# Rattus norvegicus Elavl4 ELAV-like protein 4

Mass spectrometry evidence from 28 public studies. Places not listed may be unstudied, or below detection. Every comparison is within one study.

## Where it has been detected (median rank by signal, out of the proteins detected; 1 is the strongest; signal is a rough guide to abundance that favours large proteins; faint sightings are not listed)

  cortical neurons [rank 640 of 4700 (1 study)]
  hippocampus [rank 1400 of 6400 (4 studies, 1200 to 4700)]
  visual cortex [rank 840 of 1900 (1 study)]
  cerebellum molecular layer [rank 1400 of 5100 (1 study)]
  medial amygdala [rank 1300 of 4500 (1 study)]
  neocortex [rank 1300 of 3300 (1 study)]
  brain [rank 1200 of 3000 (6 studies, 860 to 1800)]
  PC12 cells [rank 1300 of 2900 (2 studies, 1000 to 1600)]
  cultured neuronal cells [rank 2100 of 6300 (1 study)]
  INS-1 cells [rank 1900 of 5000 (1 study)]
  cerebellar white matter [rank 1900 of 4900 (1 study)]
  trigeminal ganglion [rank 2200 of 4800 (1 study)]
  spinal cord [rank 2600 of 5700 (2 studies, 2300 to 2800)]
  INS-1E cells [rank 2700 of 6300 (2 studies, 1600 to 3900)]
  frontal cortex [rank 2500 of 4800 (1 study)]
  cerebral cortex [rank 2400 of 3900 (1 study)]
  lateral septum [rank 2600 of 3800 (1 study)]

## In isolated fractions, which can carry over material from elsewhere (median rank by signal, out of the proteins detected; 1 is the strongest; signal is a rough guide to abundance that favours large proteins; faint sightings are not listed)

  forebrain, nucleus [rank 160 of 850 (1 study)]
  brain, synaptic vesicles [rank 880 of 3200 (1 study)]
  INS-1E cells, nucleus [rank 2500 of 9300 (1 study)]

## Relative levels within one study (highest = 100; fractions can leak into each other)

  fractions of INS-1E cells: nucleus 100, membranes 52, whole 48, cytoplasm 30

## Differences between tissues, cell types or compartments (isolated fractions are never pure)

  brain vs liver — Rattus norvegicus — quantified only in brain (n=3)
  cytoplasm vs total lysate — Rattus norvegicus INS-1E cells — 2.1-fold lower (n=3)
  nucleus vs total lysate — Rattus norvegicus INS-1E cells — 2-fold higher (n=3)